**Red blood cell metabolites in iron-loaded mice after 10 Gy total-body irradiation versus no irradiation**

Mice were first loaded with iron by intravenous iron dextran and then exposed to 10 Gy of caesium-137 gamma rays in two split fractions. Red blood cells collected four days later are compared with those of iron-loaded mice that were not irradiated. Such doses destroy haematopoietic progenitors, so red cell production stops.

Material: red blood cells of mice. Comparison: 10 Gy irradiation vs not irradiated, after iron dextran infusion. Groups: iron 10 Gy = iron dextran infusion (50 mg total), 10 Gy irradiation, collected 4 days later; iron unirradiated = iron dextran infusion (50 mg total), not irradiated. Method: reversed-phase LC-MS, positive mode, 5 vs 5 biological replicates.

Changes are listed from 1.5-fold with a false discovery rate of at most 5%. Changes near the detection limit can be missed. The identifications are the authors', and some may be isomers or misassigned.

Of 98 compounds compared, 5 were higher and 7 lower in “iron 10 Gy” than in “iron unirradiated”.

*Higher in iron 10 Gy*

| molecule | fold change |
| --- | --- |
| Homocysteine | 2.2-fold |
| Phosphate | 1.9-fold |
| N-Methylethanolamine phosphate | 1.8-fold |
| Allantoic acid | 1.6-fold |
| Tyrosine | 1.5-fold |

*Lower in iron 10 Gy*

| molecule | fold change |
| --- | --- |
| Spermidine | 7.7-fold |
| Spermine | 3.9-fold |
| CAR 8:0 | 3.6-fold |
| CAR 10:1 | 2.8-fold |
| CAR 8:1 | 1.9-fold |
| Putrescine | 1.8-fold |
| Cytosine | 1.6-fold |

Spermidine and spermine show the largest decreases, alongside putrescine and medium-chain acylcarnitines. Homocysteine, phosphate, tyrosine and allantoic acid, a purine breakdown product, are higher. Because new red cells are no longer being made, the circulating cells are older on average, which may explain part of the polyamine loss.